Title: PRXIIC – Peroxiredoxin-2C, Oryza sativa

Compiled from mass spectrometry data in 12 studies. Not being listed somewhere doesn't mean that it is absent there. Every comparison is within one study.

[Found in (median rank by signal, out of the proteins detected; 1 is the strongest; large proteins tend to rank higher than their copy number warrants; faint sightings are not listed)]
• shoot: #130 of 4300 (1 study)
• shoot (Oryza sativa with Rhizoctonia solani): #140 of 4300 (1 study)
• seed: #180 of 6000 (1 study)
• leaf (Oryza sativa with Magnaporthe oryzae): #130 of 2300 (1 study)
• leaf: #180 of 4500 (8 studies, middle half 130 to 660)
• seedling: #180 of 4200 (1 study)
• cultured cells: #150 of 1900 (1 study)
• leaf (Oryza sativa with Schizotetranychus oryzae): #98 of 510 (1 study)
• anther: #640 of 1700 (1 study)

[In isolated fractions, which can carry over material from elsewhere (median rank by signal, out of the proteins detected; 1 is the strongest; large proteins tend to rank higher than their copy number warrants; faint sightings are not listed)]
• shoot, extracellular vesicles (Oryza sativa with Rhizoctonia solani): #310 of 3300 (1 study)
• shoot, extracellular vesicles: #480 of 3900 (1 study)

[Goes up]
• Schizotetranychus oryzae infestation vs control — leaves of greenhouse-grown Oryza sativa cv. Nipponbare plants — 1.7x (n=3)

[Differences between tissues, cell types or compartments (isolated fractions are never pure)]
• seed vs leaf — Oryza sativa — 1.7x higher (n=3)